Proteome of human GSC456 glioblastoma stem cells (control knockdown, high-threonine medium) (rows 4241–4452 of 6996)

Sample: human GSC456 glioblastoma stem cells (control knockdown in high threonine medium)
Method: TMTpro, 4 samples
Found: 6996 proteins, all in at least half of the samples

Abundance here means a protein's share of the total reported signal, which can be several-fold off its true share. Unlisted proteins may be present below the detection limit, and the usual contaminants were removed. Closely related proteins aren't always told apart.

| Rank | Gene | Accession | Protein name | Amount (ppm) |
| --- | --- | --- | --- | --- |
| 4241 | AAAS | Q9NRG9 | Aladin | 44 |
| 4242 | SLC39A7 | Q92504 | Zinc transporter SLC39A7 | 44 |
| 4243 | A0A0B4J2A0 | A0A0B4J2A0 | Sedoheptulokinase | 44 |
| 4244 | CEP131 | I3L2J8 | Centrosomal protein of 131 kDa | 44 |
| 4245 | APBB1 | A0A075B7G8 | Amyloid-beta A4 precursor protein-binding family B member 1 | 44 |
| 4246 | ARIH2 | O95376 | E3 ubiquitin-protein ligase ARIH2 | 44 |
| 4247 | LIMD1 | C9JRJ5 | LIM domain-containing protein 1 | 44 |
| 4248 | AGAP3 | Q96P47 | Arf-GAP with GTPase, ANK repeat and PH domain-containing protein 3 | 44 |
| 4249 | ZNF24 | P17028 | Zinc finger protein 24 | 44 |
| 4250 | ETNK1 | Q9HBU6 | Ethanolamine kinase 1 | 44 |
| 4251 | CEP290 | J3KNF5 | Centrosomal protein of 290 kDa | 44 |
| 4252 | ENDOD1 | O94919 | Endonuclease domain-containing 1 protein | 44 |
| 4253 | SULT1A1 | P50225 | Sulfotransferase 1A1 | 44 |
| 4254 | CHAF1B | Q13112 | Chromatin assembly factor 1 subunit B | 44 |
| 4255 | PRMT7 | Q9NVM4 | Protein arginine N-methyltransferase 7 | 44 |
| 4256 | ARL8A | Q96BM9 | ADP-ribosylation factor-like protein 8A | 44 |
| 4257 | MAP3K20 | Q9NYL2 | Mitogen-activated protein kinase kinase kinase 20 | 44 |
| 4258 | LSM8 | O95777 | U6 snRNA-associated Sm-like protein LSm8 | 44 |
| 4259 | SCRN2 | J3QL71 | Secernin-2 | 44 |
| 4260 | RCN3 | Q96D15 | Reticulocalbin-3 | 44 |
| 4261 | INTS2 | J3KMZ7 | Integrator complex subunit 2 | 44 |
| 4262 | TBC1D10A | Q9BXI6 | TBC1 domain family member 10A | 44 |
| 4263 | DTNB | E9PEY4 | Dystrobrevin | 44 |
| 4264 | ZHX1 | Q9UKY1 | Zinc fingers and homeoboxes protein 1 | 43 |
| 4265 | UQCC1 | Q9NVA1 | Ubiquinol-cytochrome c reductase complex assembly factor 1 | 43 |
| 4266 | ZNF704 | Q6ZNC4 | Zinc finger protein 704 | 43 |
| 4267 | NDUFC2 | O95298 | NADH dehydrogenase [ubiquinone] 1 subunit C2 | 43 |
| 4268 | DPP8 | Q6V1X1 | Dipeptidyl peptidase 8 | 43 |
| 4269 | INTS8 | H0YBS1 | Integrator complex subunit 8 | 43 |
| 4270 | GTF2B | Q00403 | Transcription initiation factor IIB | 43 |
| 4271 | PANK2 | Q9BZ23 | Pantothenate kinase 2, mitochondrial | 43 |
| 4272 | NTAN1 | Q96AB6 | Protein N-terminal asparagine amidohydrolase | 43 |
| 4273 | UPP1 | Q16831 | Uridine phosphorylase 1 | 43 |
| 4274 | FOXRED2 | Q8IWF2 | FAD-dependent oxidoreductase domain-containing protein 2 | 43 |
| 4275 | UBQLN4 | Q9NRR5 | Ubiquilin-4 | 43 |
| 4276 | ADGRL3 | E7EVD6 | Adhesion G protein-coupled receptor L3 | 43 |
| 4277 | C1orf52 | Q8N6N3 | UPF0690 protein C1orf52 | 43 |
| 4278 | ANKRD52 | Q8NB46 | Serine/threonine-protein phosphatase 6 regulatory ankyrin repeat subunit C | 43 |
| 4279 | SYN2 | Q92777 | Synapsin-2 | 43 |
| 4280 | SYN1 | P17600 | Synapsin-1 | 43 |
| 4281 | DYRK1A | A0A2R8Y6L5 | Dual-specificity tyrosine-phosphorylation-regulated kinase 1A | 43 |
| 4282 | OPA3 | Q9H6K4 | Optic atrophy 3 protein | 43 |
| 4283 | YEATS4 | O95619 | YEATS domain-containing protein 4 | 43 |
| 4284 | SPR | P35270 | Sepiapterin reductase | 43 |
| 4285 | SZRD1 | Q7Z422 | SUZ RNA-binding domain-containing | 43 |
| 4286 | YAP1 | P46937 | Transcriptional coactivator YAP1 | 43 |
| 4287 | RTN3 | O95197 | Reticulon-3 | 43 |
| 4288 | USP3 | Q9Y6I4 | Ubiquitin carboxyl-terminal hydrolase 3 | 43 |
| 4289 | PRAG1 | Q86YV5 | Inactive tyrosine-protein kinase PRAG1 | 43 |
| 4290 | DAGLB | Q8NCG7 | Diacylglycerol lipase-beta | 43 |
| 4291 | HAUS7 | Q99871 | HAUS augmin-like complex subunit 7 | 43 |
| 4292 | SENP3 | Q9H4L4 | Sentrin-specific protease 3 | 43 |
| 4293 | CFAP418 | Q96NL8 | Cilia- and flagella-associated protein 418 | 43 |
| 4294 | C19orf25 | Q9UFG5 | UPF0449 protein C19orf25 | 43 |
| 4295 | TMSB15B | P0CG35 | Thymosin beta-15B | 43 |
| 4296 | COX17 | Q14061 | Cytochrome c oxidase copper chaperone | 43 |
| 4297 | DDX52 | Q9Y2R4 | Probable ATP-dependent RNA helicase DDX52 | 43 |
| 4298 | ANKS1A | A0A3B3ISP1 | Ankyrin repeat and SAM domain-containing protein 1A | 43 |
| 4299 | NFYA | P23511 | Nuclear transcription factor Y subunit alpha | 43 |
| 4300 | HECTD3 | Q5T447 | E3 ubiquitin-protein ligase HECTD3 | 42 |
| 4301 | MYL6B | P14649 | Myosin light chain 6B | 42 |
| 4302 | STON2 | Q8WXE9 | Stonin-2 | 42 |
| 4303 | CAMKK2 | Q96RR4 | Calcium/calmodulin-dependent protein kinase kinase 2 | 42 |
| 4304 | ANKRD50 | Q9ULJ7 | Ankyrin repeat domain-containing protein 50 | 42 |
| 4305 | SPG11 | Q96JI7 | Spatacsin | 42 |
| 4306 | TMED1 | Q13445 | Transmembrane emp24 domain-containing protein 1 | 42 |
| 4307 | LSAMP | Q13449 | Limbic system-associated membrane protein | 42 |
| 4308 | MTHFS | A0A0U1RQM3 | 5-formyltetrahydrofolate cyclo-ligase | 42 |
| 4309 | COASY | Q13057 | Bifunctional coenzyme A synthase | 42 |
| 4310 | CGGBP1 | Q9UFW8 | CGG triplet repeat-binding protein 1 | 42 |
| 4311 | MRPS33 | C9JBY7 | 28S ribosomal protein S33, mitochondrial | 42 |
| 4312 | DDX49 | Q9Y6V7 | Probable ATP-dependent RNA helicase DDX49 | 42 |
| 4313 | MAN2C1 | Q9NTJ4 | Alpha-mannosidase 2C1 | 42 |
| 4314 | MRPS18C | Q9Y3D5 | Small ribosomal subunit protein bS18m | 42 |
| 4315 | SMG5 | Q9UPR3 | Nonsense-mediated mRNA decay factor SMG5 | 42 |
| 4316 | CAMK4 | Q16566 | Calcium/calmodulin-dependent protein kinase type IV | 42 |
| 4317 | DCP1B | Q8IZD4 | mRNA-decapping enzyme 1B | 42 |
| 4318 | SPATS2 | Q86XZ4 | Spermatogenesis-associated serine-rich protein 2 | 42 |
| 4319 | OLIG2 | Q13516 | Oligodendrocyte transcription factor 2 | 42 |
| 4320 | CUTC | Q9NTM9 | Copper homeostasis protein cutC homolog | 42 |
| 4321 | NDUFA3 | O95167 | NADH dehydrogenase [ubiquinone] 1 alpha subcomplex subunit 3 | 42 |
| 4322 | DAB2IP | Q5VWQ8 | Disabled homolog 2-interacting protein | 42 |
| 4323 | FBXO9 | Q9UK97 | F-box only protein 9 | 42 |
| 4324 | FAIM | Q9NVQ4 | Fas apoptotic inhibitory molecule 1 | 42 |
| 4325 | RNASEH2A | O75792 | Ribonuclease H2 subunit A | 42 |
| 4326 | SPAST | A0A2R8Y4I8 | Spastin | 42 |
| 4327 | SPINDOC | Q9BUA3 | Spindlin interactor and repressor of chromatin-binding protein | 42 |
| 4328 | PDLIM3 | A0A087WYF8 | PDZ and LIM domain protein 3 | 42 |
| 4329 | RBM42 | Q9BTD8 | RNA-binding protein 42 | 42 |
| 4330 | NOL7 | Q9UMY1 | U3 small nucleolar RNA-associated protein NOL7 | 42 |
| 4331 | SMARCD1 | Q96GM5 | SWI/SNF-related matrix-associated actin-dependent regulator of chromatin subfamily D member 1 | 42 |
| 4332 | CAMK1 | Q14012 | Calcium/calmodulin-dependent protein kinase type 1 | 42 |
| 4333 | TCP11L1 | Q9NUJ3 | T-complex protein 11-like protein 1 | 41 |
| 4334 | CGN | Q9P2M7 | Cingulin | 41 |
| 4335 | TSEN34 | E7EQB3 | tRNA-splicing endonuclease subunit Sen34 | 41 |
| 4336 | TRAF3 | Q13114 | TNF receptor-associated factor 3 | 41 |
| 4337 | PPIL3 | Q9H2H8 | Peptidyl-prolyl cis-trans isomerase-like 3 | 41 |
| 4338 | PDK3 | Q15120 | [Pyruvate dehydrogenase (acetyl-transferring)] kinase isozyme 3, mitochondrial | 41 |
| 4339 | SQSTM1 | Q13501 | Sequestosome-1 | 41 |
| 4340 | SLC4A4 | Q9Y6R1 | Electrogenic sodium bicarbonate cotransporter 1 | 41 |
| 4341 | RRP36 | Q96EU6 | Ribosomal RNA processing protein 36 homolog | 41 |
| 4342 | ZMIZ1 | Q9ULJ6 | Zinc finger MIZ domain-containing protein 1 | 41 |
| 4343 | HTRA1 | Q92743 | Serine protease HTRA1 | 41 |
| 4344 | GYPC | P04921 | Glycophorin-C | 41 |
| 4345 | BUD23 | O43709 | 18S rRNA (guanine-N(7))-methyltransferase | 41 |
| 4346 | RLIG1 | Q8N999 | RNA ligase 1 | 41 |
| 4347 | RAPGEF6 | Q8TEU7 | Rap guanine nucleotide exchange factor 6 | 41 |
| 4348 | URGCP | Q8TCY9 | Up-regulator of cell proliferation | 41 |
| 4349 | DHRS1 | Q96LJ7 | Dehydrogenase/reductase SDR family member 1 | 41 |
| 4350 | CD46 | P15529 | Membrane cofactor protein | 41 |
| 4351 | FMNL3 | Q8IVF7 | Formin-like protein 3 | 41 |
| 4352 | COPS7B | Q9H9Q2 | COP9 signalosome complex subunit 7b | 41 |
| 4353 | NCEH1 | A0A0R4J2G3 | Arylacetamide deacetylase-like 1 | 41 |
| 4354 | B3GAT3 | O94766 | Galactosylgalactosylxylosylprotein 3-beta-glucuronosyltransferase 3 | 41 |
| 4355 | SMARCD2 | Q92925 | SWI/SNF-related matrix-associated actin-dependent regulator of chromatin subfamily D member 2 | 41 |
| 4356 | AAGAB | Q6PD74 | Alpha- and gamma-adaptin-binding protein p34 | 41 |
| 4357 | ULK3 | Q6PHR2 | Serine/threonine-protein kinase ULK3 | 41 |
| 4358 | XYLB | O75191 | Xylulose kinase | 41 |
| 4359 | ECSIT | Q9BQ95 | Evolutionarily conserved signaling intermediate in Toll pathway, mitochondrial | 41 |
| 4360 | IMPACT | A0A3B3ITH3 | Protein IMPACT | 41 |
| 4361 | TRABD | J3KPT4 | TraB domain-containing protein | 41 |
| 4362 | WBP2 | Q969T9 | WW domain-binding protein 2 | 41 |
| 4363 | GTF2H3 | F5GXG6 | General transcription factor IIH subunit 3 | 41 |
| 4364 | CLP1 | Q92989 | Polyribonucleotide 5'-hydroxyl-kinase Clp1 | 41 |
| 4365 | PSD3 | E5RJ29 | PH and SEC7 domain-containing protein 3 | 41 |
| 4366 | SDCBP | G5EA09 | Syndecan binding protein (Syntenin), isoform CRA_a | 41 |
| 4367 | ACTR1B | P42025 | Beta-centractin | 41 |
| 4368 | SNX30 | Q5VWJ9 | Sorting nexin-30 | 40 |
| 4369 | MRPL35 | Q9NZE8 | Large ribosomal subunit protein bL35m | 40 |
| 4370 | INPP4A | Q96PE3 | Inositol polyphosphate-4-phosphatase type I A | 40 |
| 4371 | ESS2 | Q96DF8 | Splicing factor ESS-2 homolog | 40 |
| 4372 | RABGGTB | P53611 | Geranylgeranyl transferase type-2 subunit beta | 40 |
| 4373 | UQCR10 | Q9UDW1 | Cytochrome b-c1 complex subunit 9 | 40 |
| 4374 | ARPP19 | H3BMD8 | cAMP-regulated phosphoprotein 19 | 40 |
| 4375 | CYP2U1 | Q7Z449 | Cytochrome P450 2U1 | 40 |
| 4376 | VEZT | Q9HBM0 | Vezatin | 40 |
| 4377 | RGL2 | O15211 | Ral guanine nucleotide dissociation stimulator-like 2 | 40 |
| 4378 | TMEM165 | Q9HC07 | Putative divalent cation/proton antiporter TMEM165 | 40 |
| 4379 | SLC2A3 | P11169 | Solute carrier family 2, facilitated glucose transporter member 3 | 40 |
| 4380 | TUBGCP4 | Q9UGJ1 | Gamma-tubulin complex component 4 | 40 |
| 4381 | KPNA1 | P52294 | Importin subunit alpha-5 | 40 |
| 4382 | YIPF5 | Q969M3 | Protein YIPF5 | 40 |
| 4383 | SSBP4 | Q9BWG4 | Single-stranded DNA-binding protein 4 | 40 |
| 4384 | TMEM160 | Q9NX00 | Transmembrane protein 160 | 40 |
| 4385 | ING3 | Q9NXR8 | Inhibitor of growth protein 3 | 40 |
| 4386 | SELENOS | Q9BQE4 | Selenoprotein S | 40 |
| 4387 | SPECC1 | Q5M775 | Cytospin-B | 40 |
| 4388 | FYN | P06241 | Tyrosine-protein kinase Fyn | 40 |
| 4389 | WDR89 | Q96FK6 | WD repeat-containing protein 89 | 40 |
| 4390 | CHMP2B | Q9UQN3 | Charged multivesicular body protein 2b | 40 |
| 4391 | COQ6 | Q9Y2Z9 | Ubiquinone biosynthesis monooxygenase COQ6, mitochondrial | 40 |
| 4392 | LAMTOR1 | Q6IAA8 | Ragulator complex protein LAMTOR1 | 40 |
| 4393 | WDR6 | A0A087X295 | WD repeat-containing protein 6 | 40 |
| 4394 | MCUR1 | Q96AQ8 | Mitochondrial calcium uniporter regulator 1 | 40 |
| 4395 | ANAPC2 | Q9UJX6 | Anaphase-promoting complex subunit 2 | 40 |
| 4396 | PRC1 | O43663 | Protein regulator of cytokinesis 1 | 40 |
| 4397 | PACSIN3 | A0A0C4DGG1 | Protein kinase C and casein kinase substrate in neurons protein 3 | 40 |
| 4398 | H2BC13 | Q99880 | Histone H2B type 1-L | 40 |
| 4399 | ING1 | Q9UK53 | Inhibitor of growth protein 1 | 40 |
| 4400 | TGS1 | Q96RS0 | Trimethylguanosine synthase | 40 |
| 4401 | COX7A2 | P14406 | Cytochrome c oxidase subunit 7A2, mitochondrial | 40 |
| 4402 | HMMR | O75330 | Hyaluronan mediated motility receptor | 40 |
| 4403 | AP3S1 | Q92572 | AP-3 complex subunit sigma-1 | 40 |
| 4404 | AHCYL2 | Q96HN2 | Adenosylhomocysteinase 3 | 40 |
| 4405 | PDK1 | Q15118 | [Pyruvate dehydrogenase (acetyl-transferring)] kinase isozyme 1, mitochondrial | 40 |
| 4406 | LSM1 | O15116 | U6 snRNA-associated Sm-like protein LSm1 | 40 |
| 4407 | NEMP1 | O14524 | Nuclear envelope integral membrane protein 1 | 40 |
| 4408 | MGAT2 | Q10469 | Alpha-1,6-mannosyl-glycoprotein 2-beta-N-acetylglucosaminyltransferase | 40 |
| 4409 | BCL7A | Q4VC05 | B-cell CLL/lymphoma 7 protein family member A | 40 |
| 4410 | RBSN | Q9H1K0 | Rabenosyn-5 | 40 |
| 4411 | ABCB7 | O75027 | Iron-sulfur clusters transporter ABCB7, mitochondrial | 40 |
| 4412 | KCTD15 | Q96SI1 | BTB/POZ domain-containing protein KCTD15 | 40 |
| 4413 | ALG6 | Q9Y672 | Dolichyl pyrophosphate Man9GlcNAc2 alpha-1,3-glucosyltransferase | 40 |
| 4414 | SEC11A | H0YNG3 | Signal peptidase complex catalytic subunit SEC11 | 40 |
| 4415 | GLCE | O94923 | D-glucuronyl C5-epimerase | 39 |
| 4416 | DOHH | Q9BU89 | Deoxyhypusine hydroxylase | 39 |
| 4417 | MINK1 | Q8N4C8 | Misshapen-like kinase 1 | 39 |
| 4418 | TRAPPC9 | Q96Q05 | Trafficking protein particle complex subunit 9 | 39 |
| 4419 | MKKS | Q9HB66 | Alternative protein MKKS | 39 |
| 4420 | GORAB | Q5T7V8 | RAB6-interacting golgin | 39 |
| 4421 | VKORC1L1 | A0A3B3ISV4 | Vitamin K epoxide reductase complex subunit 1-like protein 1 | 39 |
| 4422 | TCEAL3 | Q969E4 | Transcription elongation factor A protein-like 3 | 39 |
| 4423 | SSBP3 | Q9BWW4 | Single-stranded DNA-binding protein 3 | 39 |
| 4424 | RECQL5 | O94762 | ATP-dependent DNA helicase Q5 | 39 |
| 4425 | PTK2B | Q14289 | Protein-tyrosine kinase 2-beta | 39 |
| 4426 | BUD13 | Q9BRD0 | BUD13 homolog | 39 |
| 4427 | EZH2 | Q15910 | Histone-lysine N-methyltransferase EZH2 | 39 |
| 4428 | BMERB1 | Q96MC5 | bMERB domain-containing protein 1 | 39 |
| 4429 | RAD18 | F8WE49 | E3 ubiquitin-protein ligase RAD18 | 39 |
| 4430 | TIMM29 | Q9BSF4 | Mitochondrial import inner membrane translocase subunit Tim29 | 39 |
| 4431 | PITPNC1 | A0A0C4DGP0 | Cytoplasmic phosphatidylinositol transfer protein 1 | 39 |
| 4432 | NECTIN2 | Q92692 | Nectin-2 | 39 |
| 4433 | RABIF | P47224 | Guanine nucleotide exchange factor MSS4 | 39 |
| 4434 | NAGA | P17050 | Alpha-N-acetylgalactosaminidase | 39 |
| 4435 | MAP2K5 | Q13163 | Dual specificity mitogen-activated protein kinase kinase 5 | 39 |
| 4436 | RPE | Q96AT9 | Ribulose-phosphate 3-epimerase | 39 |
| 4437 | TERF2 | Q15554 | Telomeric repeat-binding factor 2 | 39 |
| 4438 | DDX10 | Q13206 | Probable ATP-dependent RNA helicase DDX10 | 39 |
| 4439 | CLIP4 | Q8N3C7 | CAP-Gly domain-containing linker protein 4 | 39 |
| 4440 | CHML | P26374 | Rab proteins geranylgeranyltransferase component A 2 | 39 |
| 4441 | PAAF1 | Q9BRP4 | Proteasomal ATPase-associated factor 1 | 39 |
| 4442 | INPP5K | Q9BT40 | Inositol polyphosphate 5-phosphatase K | 39 |
| 4443 | TCEAL1 | Q15170 | Transcription elongation factor A protein-like 1 | 39 |
| 4444 | G6PC3 | Q9BUM1 | Glucose-6-phosphatase 3 | 39 |
| 4445 | HTRA2 | O43464 | Serine protease HTRA2, mitochondrial | 39 |
| 4446 | ADCK1 | Q86TW2 | AarF domain-containing protein kinase 1 | 39 |
| 4447 | MX1 | P20591 | Interferon-induced GTP-binding protein Mx1 | 39 |
| 4448 | UTP3 | Q9NQZ2 | Something about silencing protein 10 | 39 |
| 4449 | KIAA0930 | Q6ICG6 | Uncharacterized protein KIAA0930 | 39 |
| 4450 | RPS6KA5 | O75582 | Ribosomal protein S6 kinase alpha-5 | 39 |
| 4451 | SEC14L1 | Q92503 | SEC14-like protein 1 | 39 |
| 4452 | NFX1 | Q12986 | Transcriptional repressor NF-X1 | 39 |